Dennd1b, DENN domain containing 1B, Rattus norvegicus [A0ABK0L7E9]

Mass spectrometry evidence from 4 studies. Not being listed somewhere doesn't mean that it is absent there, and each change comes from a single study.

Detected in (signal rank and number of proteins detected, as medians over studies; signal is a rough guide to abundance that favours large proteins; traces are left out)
  heart	no. 4100 of 6700 (1 study)
  NR8383 cells	no. 4000 of 6000 (1 study)
  INS-1E cells	no. 6800 of 10000 (1 study)

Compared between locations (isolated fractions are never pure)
  cytoplasm vs total lysate, in Rattus norvegicus INS-1E cells: 2.2x higher (n=3)

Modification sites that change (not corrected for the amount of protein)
  S141 phosphorylation (M0R8I4): aripiprazole vs untreated, in differentiated rat L6 myotubes: 2.1x lower (n=4)